Title: WAS/WASL-interacting protein family member 2 (WIPF2), Sus scrofa

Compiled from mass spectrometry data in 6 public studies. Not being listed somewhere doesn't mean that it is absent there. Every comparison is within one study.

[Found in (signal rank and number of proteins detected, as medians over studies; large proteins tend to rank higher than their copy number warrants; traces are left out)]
cerebral cortex — #320 of 4600 (1 study)
caudate nucleus — #420 of 5100 (1 study)
pancreatic ductal organoids — #1500 of 8300 (1 study)
pancreas — #2800 of 6500 (2 studies, 1800 to 3900)
anterior pituitary cells — #3600 of 6400 (1 study)
pituitary gland — #4000 of 6400 (1 study)